## ANKRD36B, Ankyrin repeat domain-containing protein 36B in Homo sapiens

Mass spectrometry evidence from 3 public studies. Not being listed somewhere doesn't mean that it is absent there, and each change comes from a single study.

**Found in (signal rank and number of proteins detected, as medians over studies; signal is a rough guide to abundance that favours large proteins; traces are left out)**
• hCMEC/D3 cells  rank 1800 of 3200 (1 study)

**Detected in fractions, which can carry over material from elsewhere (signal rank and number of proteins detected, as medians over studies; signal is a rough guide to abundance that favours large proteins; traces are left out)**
• T47D cells, mitochondria  rank 510 of 2100 (1 study)
• MDA-MB-231 cells, mitochondria  rank 530 of 2100 (1 study)

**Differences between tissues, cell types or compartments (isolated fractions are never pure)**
• nucleus vs cytosol, resting cells, in Homo sapiens CD4+ T cells: 4.3× lower (n=3)
• membrane/organelle fraction vs cytosol, resting cells, in Homo sapiens CD4+ T cells: 2.8× lower (n=3)